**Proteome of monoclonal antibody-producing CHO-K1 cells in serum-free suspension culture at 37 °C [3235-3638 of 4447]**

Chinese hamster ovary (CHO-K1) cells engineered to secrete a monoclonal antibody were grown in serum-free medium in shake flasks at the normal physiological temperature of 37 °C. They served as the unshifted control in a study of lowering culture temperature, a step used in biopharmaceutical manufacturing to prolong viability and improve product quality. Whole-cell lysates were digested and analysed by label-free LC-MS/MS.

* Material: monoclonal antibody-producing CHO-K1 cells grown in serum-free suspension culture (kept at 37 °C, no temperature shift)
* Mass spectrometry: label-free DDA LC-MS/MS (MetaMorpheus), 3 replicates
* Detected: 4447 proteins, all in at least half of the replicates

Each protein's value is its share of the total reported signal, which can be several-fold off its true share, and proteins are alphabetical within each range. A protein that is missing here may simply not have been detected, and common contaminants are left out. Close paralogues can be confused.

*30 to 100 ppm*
Afap1 (Actin filament-associated protein 1); Agpat4 (1-acyl-sn-glycerol-3-phosphate acyltransferase delta); Atox1 (Copper transport protein ATOX1); Ccdc85b (Coiled-coil domain containing 85B); Ccndbp1 (Cyclin-D1-binding protein 1); Cdk5rap1 (CDK5 regulatory subunit-associated protein 1); Cept1 (Choline/ethanolaminephosphotransferase 1); Cog4 (Conserved oligomeric Golgi complex subunit 4); Cog6 (Conserved oligomeric Golgi complex subunit 6); Dnajc17 (DnaJ heat shock protein family (Hsp40) member C17); Elovl5 (Elongation of very long chain fatty acids protein 5); Fastkd2 (FAST kinase domain-containing protein 2); Gale (UDP-glucose 4-epimerase); Gba (Glucosylceramidase); H671_1g1616 (Protein NEDD1); H671_2g5741 (SUMO-activating enzyme subunit 2); H671_3g10407 (Golgi membrane protein 1); I79_000686 (E2 ubiquitin-conjugating enzyme); I79_000695 (CASP8-associated protein 2); I79_000839 (ATP synthase peripheral stalk subunit OSCP).
I79_001024 (Ephrin-B2); I79_002019 (Zinc finger protein 512); I79_002386 (Coiled-coil domain-containing protein 137); I79_004088 (Beta-centractin); I79_004567 (threonine--tRNA ligase); I79_004985 (X-ray repair cross-complementing protein 5); I79_005030 (Sodium bicarbonate transporter-like protein 11); I79_005296 (Glypican-1); I79_005440 (Folliculin-interacting protein 1); I79_005452 (Ganglioside GM2 activator); I79_005654 (S-methyl-5'-thioadenosine phosphorylase); I79_005750 (Mitochondrial import inner membrane translocase subunit); I79_006058 (KIF-binding protein); I79_006401 (Protein FAM45); I79_006680 (Palmitoyltransferase); I79_006684 (18 kDa Sin3-associated polypeptide); I79_006821 (palmitoyl-CoA hydrolase); I79_006855 (Periodic tryptophan protein 2-like); I79_007433 (Glycogen synthase kinase-3 beta); I79_007503 (acetate--CoA ligase).
I79_007612 (Protein kinase domain-containing protein); I79_007741 (1-acyl-sn-glycerol-3-phosphate acyltransferase epsilon); I79_008280 (Protein kinase C alpha type); I79_008836 (Mitochondrial pyruvate carrier); I79_009083 (RING-type E3 ubiquitin transferase); I79_010577 (Ras-related protein Rab-12); I79_011807 (Bromodomain-containing protein 4); I79_012001 (Uncharacterized protein C3orf26-like); I79_012300 (Acyl-coenzyme A thioesterase 2, mitochondrial); I79_012655 (DNA-directed RNA polymerase I subunit RPA34); I79_013176 (Zinc transporter SLC39A7); I79_013395 (Matrix metalloproteinase-14); I79_013647 (RNA 3'-terminal phosphate cyclase-like protein); I79_014229 (Mitochondrial import inner membrane translocase subunit TIM14); I79_014393 (Succinate dehydrogenase cytochrome b560 subunit, mitochondrial); I79_014652 (Parafibromin); I79_014752 (Very-long-chain (3R)-3-hydroxyacyl-CoA dehydratase); I79_014789 (Niban-like protein 1); I79_014859 (Trimethyllysine dioxygenase, mitochondrial); I79_015010 (E3 ubiquitin-protein ligase makorin-2).
I79_015361 (Transcription factor BTF3); I79_017075 (RNA helicase); I79_017181 (Zinc finger protein 639); I79_017470 (Selenocysteine lyase); I79_017842 (Myeloid-associated differentiation marker); I79_018096 (Transforming acidic coiled-coil-containing protein 2); I79_018099 (Beta-soluble NSF attachment protein); I79_018470 (ER membrane protein complex subunit 10); I79_018851 (Striatin-4); I79_018941 (Obscurin-like protein 1); I79_018956 (Putative ATP-dependent RNA helicase DDX52); I79_018968 (Arf-GAP domain and FG repeats-containing protein 2); I79_019247 (Vacuolar protein sorting-associated protein 52-like); I79_019556 (HBS1-like protein); I79_022094 (Exosome component 10); I79_022098 (Ferritin); I79_022151 (Angio-associated migratory cell protein); I79_023195 (Putative GTP-binding protein Parf); I79_023919 (Nucleotide-binding protein-like); I79_023987 (Anoctamin).
I79_024108 (UPF0420 protein C16orf58-like); I79_025098 (Solute carrier family 12 member 7); I79_025289 (Solute carrier family 12 member 7); I79_025824 (SWI/SNF-related matrix-associated actin-dependent regulator chromatin subfamily E member 1); I79_025915 (Protein FAM49B); Incenp (Inner centromere protein); Jagn1 (Protein jagunal homolog 1); Lgals8 (Galectin); LOC100754039 (NADH dehydrogenase [ubiquinone] 1 beta subcomplex subunit 1); LOC100766018 (Histone H2A); LOC113830749 (Ragulator complex protein LAMTOR4); Man2b1 (Alpha-mannosidase); Med18 (Mediator of RNA polymerase II transcription subunit 18); METTL1 (tRNA (guanine-N(7)-)-methyltransferase); Mettl7a (Methyltransferase like 7A); Mrpl10 (Large ribosomal subunit protein uL10m); Mrpl20 (39S ribosomal protein L20, mitochondrial); Nanp (N-acetylneuraminic acid phosphatase); Nt5c3b (5'-nucleotidase); Ormdl3 (ORM1-like protein).
Osbpl2 (Oxysterol-binding protein); Pam (Peptidyl-glycine alpha-amidating monooxygenase B); Pdpr (Pyruvate dehydrogenase phosphatase regulatory subunit); Scamp5 (Secretory carrier-associated membrane protein); Senp3 (SUMO specific peptidase 3); Sf3b4 (Splicing factor 3B subunit 4); SIRT5 (NAD-dependent protein deacylase sirtuin-5, mitochondrial); Spryd7 (SPRY domain-containing protein 7); Strbp (Spermatid perinuclear RNA-binding protein); Thoc6 (Putative THO complex subunit 6 like protein); Tia1 (Nucleolysin TIA-1); Tmem106b (Transmembrane protein 106B); Xylb (Xylulose kinase); YPEL (Protein yippee-like); Zc3hc1 (Nuclear-interacting partner of ALK).

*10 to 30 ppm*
Alg11 (GDP-Man:Man(3)GlcNAc(2)-PP-Dol alpha-1,2-mannosyltransferase); Ankle2 (Ankyrin repeat and LEM domain-containing protein 2); Ankmy2 (Ankyrin repeat and MYND domain containing 2); Armc8 (Armadillo repeat-containing protein 8); Atf7ip (Activating transcription factor 7-interacting protein 1); B4gat1 (Beta-1,4-glucuronyltransferase 1); Bet1l (BET1-like protein); C6H19orf48 (Chromosome 6 C19orf48 homolog); Cav1 (Caveolin).
Ccnb2 (G2/mitotic-specific cyclin-B2); Cd276 (CD276 antigen); Champ1 (Chromosome alignment maintaining phosphoprotein 1); Chmp7 (Charged multivesicular body protein 7); Ciao2b (Cytosolic iron-sulfur assembly component 2B); Commd5 (COMM domain-containing protein 5); Cttnbp2nl (CTTNBP2 N-terminal like); Dcaf7 (DDB1 and CUL4 associated factor 7); Dclk1 (Doublecortin like kinase 1).
Dctn6 (Dynactin subunit 6); Ddx55 (ATP-dependent RNA helicase); Dimt1 (rRNA adenine N(6)-methyltransferase); Dusp19 (Dual specificity phosphatase 19); Ebp (cholestenol Delta-isomerase); Echdc1 (Ethylmalonyl-CoA decarboxylase); Elmo1 (Engulfment and cell motility 1); Fadd (FAS-associated death domain protein); Fahd1 (Acylpyruvase FAHD1, mitochondrial).
Fn3krp (protein-ribulosamine 3-kinase); Ggact (Gamma-glutamylaminecyclotransferase); Ggcx (Vitamin K-dependent gamma-carboxylase); Glrx (Glutaredoxin-1); Gnpnat1 (Glucosamine 6-phosphate N-acetyltransferase); Gorab (RAB6-interacting golgin); Gpat4 (Glycerol-3-phosphate acyltransferase 4); Gtf2h4 (General transcription factor IIH subunit 4); H671_4g11597 (Cyclin-dependent kinase 2-associated protein 1).
H671_4g12145 (SAFB-like transcription modulator); H6pd (GDH/6PGL endoplasmic bifunctional protein); Higd2a (HIG1 domain family member 2A); Hikeshi (Protein Hikeshi); Hpcal1 (Hippocalcin-like protein 1); I79_000110 (Prospero homeobox protein 1); I79_000715 (Peptidyl-cysteine S-nitrosylase GAPDH); I79_000996 (Tetratricopeptide repeat protein 4); I79_001044 (Kinase suppressor of Ras 1).
I79_001099 (Condensin-2 complex subunit D3); I79_001184 (Putative RNA-binding protein 16); I79_001212 (Serine/threonine-protein kinase TAO3); I79_001232 (Phospholipase A2); I79_001324 (NHL repeat-containing protein 1); I79_001564 (Metastasis-associated protein MTA3); I79_001569 (Thyroid adenoma-associated protein-like); I79_001716 (Lethal(2) giant larvae protein-like 1); I79_002319 (THUMP domain-containing protein 3).
I79_002348 (Fanconi anemia group D2 protein-like); I79_002365 (Regulatory-associated protein of mTOR); I79_002444 (Forkhead box protein K2); I79_002466 (Sterile alpha motif domain-containing protein 9-like); I79_002511 (NEDD9-interacting protein with calponin-likey and LIM domains); I79_002774 (Segment polarity protein dishevelled-like DVL-2); I79_002935 (Cytochrome b-c1 complex subunit 6, mitochondrial); I79_002959 (Target of EGR1 protein 1); I79_003073 (Chromodomain Y-like protein).
I79_003092 (Protein SCO1-like, mitochondrial); I79_003397 (Transmembrane 9 superfamily member); I79_003484 (Putative cytosolic iron-sulfur protein assembly protein CIAO1); I79_003608 (COMM domain-containing protein 4); I79_003616 (Nucleolar protein 7); I79_003632 (3'-5' exoribonuclease 1); I79_003658 (Integrator complex subunit 9); I79_003794 (Calpain-3); I79_003818 (RNA polymerase II-associated protein 1).
I79_003843 (Actin-related protein 2); I79_003860 (CLIP-associating protein 1); I79_003921 (ADP-ribosylation factor-like protein 10); I79_003936 (GRAM domain-containing protein 3); I79_003963 (RNA-binding protein Musashi-like 2); I79_004005 (Heparan-alpha-glucosaminide N-acetyltransferase); I79_004170 (Splicing factor, arginine/serine-rich 4); I79_004174 (YTH domain-containing family protein); I79_004195 (Eyes absent homolog).
I79_004285 (ATP receptor); I79_004325 (Septin-8); I79_004417 (Cytochrome c, somatic); I79_004495 (Peroxisomal membrane protein 11B); I79_004581 (Histone-lysine N-methyltransferase SETDB1); I79_004653 (Inositol 1,4,5-trisphosphate receptor); I79_004766 (CDP-diacylglycerol--glycerol-3-phosphate 3-phosphatidyltransferase); I79_004806 (Guanine nucleotide exchange factor MSS4); I79_005078 (Armadillo repeat-containing protein 6).
I79_005103 (Pyroglutamyl-peptidase I); I79_005155 (Vesicle transport protein USE1); I79_005263 (TBC1 domain family member 15); I79_005283 (Heat shock 70 kDa protein 13); I79_005446 (Adenosine 5'-monophosphoramidase HINT1); I79_005649 (Protein phosphatase 1 regulatory subunit 21); I79_005862 (Uncharacterized protein C19orf52-like); I79_005895 (DNA (cytosine-5-)-methyltransferase); I79_005960 (CCR4-NOT transcription complex subunit 11).
I79_006045 (Leucine-rich repeat-containing protein 20); I79_006148 (3-methyl-2-oxobutanoate dehydrogenase (2-methylpropanoyl-transferring)); I79_006361 (Cytochrome c oxidase assembly protein COX20, mitochondrial); I79_006369 (rRNA adenine N(6)-methyltransferase); I79_006422 (Pre-rRNA-processing protein TSR2 homolog); I79_006548 (ATP-binding cassette sub-family A member 5); I79_006635 (Vacuolar fusion protein MON1 homolog); I79_006843 (Uncharacterized protein C21orf70-like); I79_006938 (1-acylglycerol-3-phosphate O-acyltransferase ABHD5).
I79_007106 (Microtubule-associated protein RP/EB family member 2); I79_007445 (Golgin subfamily B member 1); I79_007512 (Ubiquinol-cytochrome c reductase complex chaperone CBP3-like); I79_007544 (Histone-lysine N-methyltransferase SETD7); I79_007757 (U3 small nucleolar RNA-associated protein 18-like); I79_007983 (Protein misato-like 1); I79_008035 (HCLS1-associated protein X-1); I79_008135 (Nucleolar complex protein 4-like); I79_008199 (Scaffold attachment factor B2).
I79_008329 (Uncharacterized protein C19orf43-like); I79_008661 (Activator of basal transcription 1); I79_008702 (Histone H2A type 1); I79_008723 (Leucine-rich repeat-containing protein 16A); I79_008808 (non-specific serine/threonine protein kinase); I79_008970 (Lysyl oxidase-like 1); I79_009103 (Baculoviral IAP repeat-containing protein 6); I79_009134 (Cytoplasmic protein NCK1); I79_009212 (ATP-binding cassette sub-family A member 7).
I79_009217 (Protein strawberry notch-like 2); I79_009299 (2-(3-amino-3-carboxypropyl)histidine synthase subunit 2); I79_009307 (Putative hydroxypyruvate isomerase); I79_009401 (Protein N-terminal asparagine amidohydrolase); I79_009425 (non-specific serine/threonine protein kinase); I79_009474 (Protein FAM114A2); I79_009483 (Iron-sulfur cluster assembly 1 homolog, mitochondrial); I79_009573 (Kin of IRRE-like protein 1); I79_009587 (Proline-rich protein PRCC).
I79_009795 (Mitogen-activated protein kinase kinase kinase 4); I79_009888 (RNA helicase); I79_010442 (Cell death regulator Aven); I79_010465 (Autocrine motility factor receptor); I79_010520 (Alpha-methylacyl-CoA racemase); I79_011140 (non-specific serine/threonine protein kinase); I79_011199 (non-specific serine/threonine protein kinase); I79_011679 (GPI transamidase component PIG-T); I79_011688 (palmitoyl-CoA hydrolase).
I79_011872 (Transcriptional activator protein Pur-beta); I79_012070 (palmitoyl-protein hydrolase); I79_012072 (Hydroxymethylglutaryl-CoA lyase, mitochondrial); I79_012160 (Pre-mRNA-splicing regulator WTAP); I79_012178 (protein-tyrosine-phosphatase); I79_012407 (Ras-related protein Rab-4B); I79_012456 (Runt-related transcription factor 1); I79_012493 (AP-3 complex subunit sigma-1); I79_012541 (non-specific serine/threonine protein kinase).
I79_012560 (Glucosamine--fructose-6-phosphate aminotransferase [isomerizing] 2); I79_012570 (Sequestosome-1); I79_012888 (E3 ubiquitin-protein ligase KCMF1); I79_013251 (NADH dehydrogenase [ubiquinone] 1 beta subcomplex subunit 6); I79_013374 (non-specific serine/threonine protein kinase); I79_013436 (Syntaxin-17); I79_013483 (Protein timeless-like); I79_013592 (Heterogeneous nuclear ribonucleoprotein M); I79_013837 (Splicing factor Cactin).
I79_014081 (Serine/threonine-protein kinase RIO3); I79_014474 (Cyclic AMP-responsive element-binding protein 1); I79_014747 (C-myc promoter-binding protein); I79_015057 (procollagen-lysine 5-dioxygenase); I79_015117 (Transmembrane glycoprotein NMB); I79_015368 (Glycosylphosphatidylinositol anchor attachment 1 protein); I79_015802 (Ribosome biogenesis protein NSA2 homolog); I79_015875 (Nuclear factor NF-kappa-B p100 subunit); I79_015945 (1,4-alpha-glucan-branching enzyme).
I79_016214 (Regulator of microtubule dynamics protein 3); I79_016237 (Protein YIPF3); I79_016484 (Golgin subfamily A member 2); I79_016548 (UPF0681 protein KIAA1033); I79_016682 (60S ribosome subunit biogenesis protein NIP7 homolog); I79_016912 ([tau protein] kinase); I79_016943 (Platelet-activating factor acetylhydrolase IB subunit beta); I79_017327 (Phosphatidylinositol-4,5-bisphosphate 4-phosphatase); I79_017344 (Peptidyl-cysteine S-nitrosylase GAPDH).
I79_017496 (Protein YIPF); I79_017983 (DNA-directed RNA polymerases I, II, and III subunit RPABC5); I79_018158 (Glutathione S-transferase); I79_018181 (Lysine-specific demethylase 2A); I79_018182 (Lysine-specific demethylase 2A); I79_018253 (Ras-related protein Rab-27B); I79_018903 (Histone-lysine N-methyltransferase, H3 lysine-9 specific 5); I79_018963 (RNA methyltransferase); I79_019411 (Histone-lysine N-methyltransferase SETD1A).
I79_019470 (DCN1-like protein); I79_019626 (Liver carboxylesterase 4); I79_019705 (Anaphase-promoting complex subunit 4); I79_019723 (F-box only protein 42); I79_019889 (Cofilin-2); I79_020002 (60S ribosomal protein L19); I79_020327 (Surfeit locus protein 2); I79_020595 (HD domain-containing protein 2); I79_020767 (Mini-chromosome maintenance complex-binding protein).
I79_021004 (Putative ATP-dependent RNA helicase DDX20); I79_021093 (Sterol regulatory element-binding protein 2); I79_021179 (Uncharacterized protein C15orf42-like); I79_021196 (Vacuolar protein sorting-associated protein 37B); I79_021281 (von Willebrand factor A domain-containing protein 5A); I79_021395 (Putative TRAF4-associated factor 1); I79_021422 (Protein-S-isoprenylcysteine O-methyltransferase); I79_021838 (Tudor and KH domain-containing protein); I79_022261 (Eukaryotic translation initiation factor 4E type 2).
I79_022303 (Pre-mRNA-splicing factor SYF2); I79_022539 (CWF19-like protein 2); I79_022708 (Protein FAM40A); I79_022875 (Conserved oligomeric Golgi complex subunit 7); I79_023025 (N-acetylgalactosamine kinase); I79_023104 (CCR4-NOT transcription complex subunit 2); I79_023219 (Splicing factor, arginine/serine-rich 19); I79_023475 (Serine/threonine-protein phosphatase 2B catalytic subunit alpha isoform); I79_024017 (Protein FAM111A).
I79_024086 (COBW domain-containing protein 1); I79_024463 (dCTP pyrophosphatase 1); I79_025071 (Methionine aminopeptidase 1); I79_025179 (Diphthine synthase); I79_025305 (Protein FAM162A); I79_025672 (RNA helicase); I79_025688 (Protein LSM14-like B); I79_025832 (HBS1-like protein); Imp3 (IMP U3 small nucleolar ribonucleoprotein 3).
Ints11 (Integrator complex subunit 11); Ipo13 (Importin-13); Isca2 (Iron-sulfur cluster assembly 2 homolog, mitochondrial); Jmjd7 (Bifunctional peptidase and (3S)-lysyl hydroxylase JMJD7); Kdsr (3-dehydrosphinganine reductase); LOC100753259 (Tubulin-specific chaperone cofactor E-like protein); LOC100764354 (Protein tyrosine phosphatase type IVA 1); LOC100767578 (Eukaryotic peptide chain release factor GTP-binding subunit ERF3B); Luc7l (Putative RNA-binding protein Luc7-like 1).
Mavs (Mitochondrial antiviral-signaling protein); Micu1 (Calcium uptake protein 1, mitochondrial); Mrpl23 (Large ribosomal subunit protein uL23m); Mrpl24 (Large ribosomal subunit protein uL24m); Mrpl41 (39S ribosomal protein L41, mitochondrial); Mrps14 (28S ribosomal protein S14, mitochondrial); Mtfr1l (Mitochondrial fission regulator); Mtmr14 (Myotubularin-related protein 14); NADH5 (NADH-ubiquinone oxidoreductase chain 5).
Ndufab1 (Acyl carrier protein); Nfatc2ip (NFATC2-interacting protein); Nfyc (Nuclear transcription factor Y subunit gamma); Nhp2 (H/ACA ribonucleoprotein complex subunit 2); Nubp2 (Cytosolic Fe-S cluster assembly factor NUBP2); Osmr (Oncostatin M receptor); Pex3 (Peroxisomal assembly protein PEX3); PEX5 (Peroxisomal targeting signal 1 receptor); Pisd (Phosphatidylserine decarboxylase proenzyme, mitochondrial).
Pklr (Pyruvate kinase); Pltp (Phospholipid transfer protein); Prnp (Major prion protein); Pxk (PX domain-containing protein kinase-like protein); Rab8b (Ras-related protein Rab-8B); Ralbp1 (RalA-binding protein 1); Rbbp9 (Putative hydrolase RBBP9); Rcor3 (REST corepressor 3); Rpl7l1 (60S ribosomal protein L7-like 1).
Scaf11 (Protein SCAF11 isoform X1); Sestd1 (SEC14 and spectrin domain containing 1); Sf3b5 (Splicing factor 3B subunit 5); Shprh (E3 ubiquitin-protein ligase SHPRH); Slc27a3 (long-chain-fatty-acid--CoA ligase); Slc33a1 (Acetyl-coenzyme A transporter 1); Slc4a2 (Anion exchange protein); Slc6a6 (Transporter); Smdt1 (Essential MCU regulator, mitochondrial).
Sra1 (Steroid receptor RNA activator 1); Supt7l (SPT7 like, STAGA complex gamma subunit); Tex30 (Testis-expressed protein 30); Tmed3 (Transmembrane emp24 domain-containing protein 3); Tmem30a (Cell cycle control protein); Tox4 (TOX high mobility group box family member 4); Trmt5 (tRNA (guanine(37)-N1)-methyltransferase); Trub1 (Probable tRNA pseudouridine synthase 1); Ttc9c (Tetratricopeptide repeat domain 9C).
Txndc9 (Thioredoxin domain-containing protein 9); Ube2e3 (E2 ubiquitin-conjugating enzyme); Ubiad1 (UbiA prenyltransferase domain-containing protein 1); Vps37c (VPS37C subunit of ESCRT-I); Wdr89 (WD repeat-containing protein 89); Wdr92 (Dynein axonemal assembly factor 10); Xpo4 (Exportin-4); XRCC4 (DNA repair protein XRCC4); Zcchc8 (Zinc finger CCHC domain-containing protein 8).
Zfand6 (AN1-type zinc finger protein 6).